NAPA, NSF attachment protein alpha, Equus caballus [F7DE75]

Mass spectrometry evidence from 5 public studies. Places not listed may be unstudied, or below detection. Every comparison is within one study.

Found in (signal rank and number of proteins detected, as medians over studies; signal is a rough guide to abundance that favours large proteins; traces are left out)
superficial digital flexor tendon [#610 of 4600 (1 study)]
common digital extensor tendon [#640 of 3800 (1 study)]
myofibroblasts [#620 of 3200 (1 study)]
deep digital flexor tendon [#700 of 3900 (1 study)]
articular cartilage [#690 of 3000 (1 study)]
left atrium [#920 of 4500 (1 study)]
right ventricle [#990 of 4600 (1 study)]
right atrium [#1000 of 4800 (1 study)]
left ventricle [#1200 of 4500 (1 study)]
endometrium [#1300 of 2000 (1 study)]